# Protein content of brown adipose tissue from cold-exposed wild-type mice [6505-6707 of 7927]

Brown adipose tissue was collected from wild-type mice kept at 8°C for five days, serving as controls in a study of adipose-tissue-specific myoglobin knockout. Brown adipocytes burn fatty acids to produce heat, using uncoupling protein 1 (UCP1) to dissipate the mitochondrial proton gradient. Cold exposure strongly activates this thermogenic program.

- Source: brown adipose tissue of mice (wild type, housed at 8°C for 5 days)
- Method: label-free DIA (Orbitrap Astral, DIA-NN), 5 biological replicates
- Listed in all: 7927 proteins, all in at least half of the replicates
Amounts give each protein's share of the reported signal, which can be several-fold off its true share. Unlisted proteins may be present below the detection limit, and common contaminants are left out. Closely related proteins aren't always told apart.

| gene | abundance (ppm) | detected in |
| --- | --- | --- |
| Tbc1d32 | 0.36 | 4/5 |
| Map2k5 | 0.36 | 5/5 |
| Uxt | 0.36 | 5/5 |
| Psme3ip1 | 0.36 | 5/5 |
| Ddx56 | 0.36 | 5/5 |
| Sbno1 | 0.36 | 5/5 |
| Ncoa2 | 0.36 | 5/5 |
| Ssh1 | 0.35 | 5/5 |
| Pard3 | 0.35 | 5/5 |
| C1galt1c1 | 0.35 | 4/5 |
| Pqbp1 | 0.35 | 5/5 |
| Haao | 0.35 | 3/5 |
| Maged1 | 0.35 | 5/5 |
| Vps13b | 0.35 | 5/5 |
| Camp | 0.35 | 4/5 |
| Xrcc1 | 0.35 | 5/5 |
| Polg | 0.35 | 5/5 |
| Pigq | 0.35 | 5/5 |
| Map2k7 | 0.35 | 5/5 |
| Kat8 | 0.35 | 4/5 |
| Cela1 | 0.35 | 5/5 |
| Spin1 | 0.35 | 5/5 |
| Accs | 0.35 | 5/5 |
| Gtf2e2 | 0.35 | 5/5 |
| Rnf181 | 0.34 | 5/5 |
| Srbd1 | 0.34 | 5/5 |
| Pnisr | 0.34 | 5/5 |
| Klhl11 | 0.34 | 4/5 |
| Ncoa7 | 0.34 | 5/5 |
| Ncoa1 | 0.34 | 5/5 |
| Ypel5 | 0.34 | 5/5 |
| Xpr1 | 0.34 | 3/5 |
| Pigo | 0.34 | 5/5 |
| Ftsj1 | 0.34 | 4/5 |
| Dda1 | 0.34 | 4/5 |
| Acsbg1 | 0.34 | 5/5 |
| Kifc3 | 0.34 | 5/5 |
| Vil1 | 0.34 | 3/5 |
| Neurl4 | 0.34 | 5/5 |
| Lig3 | 0.34 | 5/5 |
| Men1 | 0.34 | 5/5 |
| Alg12 | 0.34 | 4/5 |
| Megf8 | 0.34 | 5/5 |
| Nol9 | 0.34 | 5/5 |
| Bnip3l | 0.34 | 5/5 |
| Tssc4 | 0.33 | 5/5 |
| Cbll1 | 0.33 | 5/5 |
| Cnot8 | 0.33 | 5/5 |
| Rfesd | 0.33 | 5/5 |
| Nfix | 0.33 | 5/5 |
| Utp20 | 0.33 | 5/5 |
| Bad | 0.33 | 5/5 |
| Mill2 | 0.33 | 4/5 |
| Sp3 | 0.33 | 5/5 |
| Srxn1 | 0.33 | 5/5 |
| Arhgap23 | 0.33 | 5/5 |
| Pi4k2b | 0.33 | 5/5 |
| Sgms1 | 0.33 | 4/5 |
| Ehbp1 | 0.33 | 5/5 |
| Cln3 | 0.33 | 5/5 |
| Map3k3 | 0.33 | 5/5 |
| Paxbp1 | 0.33 | 5/5 |
| Katnb1 | 0.32 | 5/5 |
| Drp2 | 0.32 | 3/5 |
| Rprd2 | 0.32 | 5/5 |
| Rbm45 | 0.32 | 5/5 |
| Slx9 | 0.32 | 5/5 |
| Ppm1m | 0.32 | 5/5 |
| Ptpn21 | 0.32 | 3/5 |
| Spon1 | 0.32 | 5/5 |
| Tbc1d24 | 0.32 | 5/5 |
| Hook2 | 0.32 | 5/5 |
| Rhod | 0.32 | 3/5 |
| Vhl | 0.32 | 5/5 |
| Fgfr1 | 0.32 | 5/5 |
| Anapc10 | 0.32 | 5/5 |
| Ap5m1 | 0.32 | 5/5 |
| Ubxn8 | 0.32 | 5/5 |
| Imp3 | 0.32 | 4/5 |
| Ddx52 | 0.32 | 4/5 |
| Tle5 | 0.32 | 5/5 |
| Srebf1 | 0.32 | 5/5 |
| Nol8 | 0.32 | 5/5 |
| Arhgef5 | 0.32 | 4/5 |
| Acvrl1 | 0.32 | 5/5 |
| Dnmbp | 0.32 | 5/5 |
| Wiz | 0.32 | 5/5 |
| Matn2 | 0.31 | 4/5 |
| Slc26a6 | 0.31 | 5/5 |
| Bcas1 | 0.31 | 3/5 |
| Paxx | 0.31 | 5/5 |
| Pank3 | 0.31 | 5/5 |
| Fuca2 | 0.31 | 5/5 |
| Wdr89 | 0.31 | 5/5 |
| Man1a2 | 0.31 | 5/5 |
| Naa16 | 0.31 | 5/5 |
| Itga4 | 0.31 | 3/5 |
| Aldh1l2 | 0.31 | 3/5 |
| Cic | 0.31 | 5/5 |
| Mthfd2l | 0.31 | 5/5 |
| Ints10 | 0.31 | 5/5 |
| Ext2 | 0.31 | 4/5 |
| Xpo6 | 0.3 | 4/5 |
| Hace1 | 0.3 | 4/5 |
| Traf3 | 0.3 | 3/5 |
| Rttn | 0.3 | 4/5 |
| Dusp12 | 0.3 | 4/5 |
| Ap4e1 | 0.3 | 5/5 |
| Mdc1 | 0.3 | 5/5 |
| Nop9 | 0.3 | 5/5 |
| Gabpb1 | 0.3 | 3/5 |
| Morf4l1 | 0.3 | 5/5 |
| Ppip5k2 | 0.3 | 5/5 |
| Myo9a | 0.3 | 5/5 |
| Abcg1 | 0.3 | 3/5 |
| Plekhg3 | 0.3 | 5/5 |
| Stx1b | 0.3 | 3/5 |
| Osbpl6 | 0.3 | 5/5 |
| Polr3e | 0.3 | 5/5 |
| Pigl | 0.3 | 5/5 |
| Scarf1 | 0.3 | 5/5 |
| Rbm5 | 0.3 | 5/5 |
| Nprl3 | 0.3 | 5/5 |
| Qtrt1 | 0.3 | 5/5 |
| Cdk18 | 0.3 | 5/5 |
| Plod2 | 0.3 | 5/5 |
| Nfkbia | 0.29 | 5/5 |
| Adgrg1 | 0.29 | 5/5 |
| Champ1 | 0.29 | 5/5 |
| Q9D7E4 | 0.29 | 5/5 |
| Meox2 | 0.29 | 5/5 |
| P01675 | 0.29 | 5/5 |
| Ccnk | 0.29 | 5/5 |
| Trmt1l | 0.29 | 5/5 |
| Ubqln4 | 0.29 | 5/5 |
| Mospd3 | 0.29 | 5/5 |
| Telo2 | 0.29 | 5/5 |
| Dicer1 | 0.29 | 5/5 |
| Dph6 | 0.29 | 4/5 |
| Card10 | 0.29 | 3/5 |
| Tmem35b | 0.29 | 5/5 |
| Ftsj3 | 0.29 | 5/5 |
| Q9CWB7 | 0.29 | 5/5 |
| Irf5 | 0.29 | 3/5 |
| Cuedc2 | 0.29 | 5/5 |
| Jak2 | 0.29 | 3/5 |
| Ddx10 | 0.29 | 5/5 |
| Cdadc1 | 0.29 | 5/5 |
| Gm12250 | 0.29 | 5/5 |
| Dcun1d5 | 0.29 | 5/5 |
| Rem1 | 0.29 | 5/5 |
| Ubl3 | 0.29 | 5/5 |
| Enpp1 | 0.29 | 5/5 |
| Fam241b | 0.29 | 5/5 |
| Traf6 | 0.29 | 5/5 |
| Setd6 | 0.29 | 5/5 |
| Bmal1 | 0.29 | 4/5 |
| Morc2a | 0.28 | 5/5 |
| Cul9 | 0.28 | 5/5 |
| Nup42 | 0.28 | 3/5 |
| Nnat | 0.28 | 5/5 |
| Isg20 | 0.28 | 5/5 |
| Btk | 0.28 | 3/5 |
| Bacc1 | 0.28 | 5/5 |
| Bloc1s6 | 0.28 | 4/5 |
| Ddx28 | 0.28 | 5/5 |
| Ifit2 | 0.28 | 5/5 |
| Ifitm2 | 0.28 | 5/5 |
| Golt1b | 0.28 | 5/5 |
| Lrrc32 | 0.28 | 5/5 |
| Ear1 | 0.28 | 4/5 |
| Svip | 0.28 | 5/5 |
| D3Ertd751e | 0.27 | 3/5 |
| Ccdc88c | 0.27 | 5/5 |
| Atxn1 | 0.27 | 5/5 |
| C1galt1 | 0.27 | 5/5 |
| Tprn | 0.27 | 5/5 |
| Nudt15 | 0.27 | 5/5 |
| Pde7a | 0.27 | 5/5 |
| Iap | 0.27 | 5/5 |
| Lzts2 | 0.27 | 5/5 |
| C1qtnf1 | 0.27 | 4/5 |
| P01787 | 0.27 | 5/5 |
| Polr1a | 0.27 | 4/5 |
| Arrb2 | 0.27 | 5/5 |
| Akap8l | 0.27 | 5/5 |
| Tsen54 | 0.27 | 5/5 |
| Cma1 | 0.27 | 5/5 |
| Mknk1 | 0.27 | 5/5 |
| Lyrm9 | 0.27 | 5/5 |
| Xpc | 0.27 | 5/5 |
| Ccdc102a | 0.27 | 5/5 |
| Fbxw5 | 0.27 | 5/5 |
| Jmjd8 | 0.27 | 5/5 |
| Malt1 | 0.27 | 4/5 |
| Agtr1a | 0.27 | 5/5 |
| Lrrc41 | 0.27 | 5/5 |
| Tulp3 | 0.27 | 5/5 |
| Nfatc2 | 0.27 | 5/5 |
| Fads1 | 0.27 | 5/5 |
| Abca8b | 0.27 | 5/5 |
| Nip7 | 0.26 | 5/5 |
| Ngrn | 0.26 | 5/5 |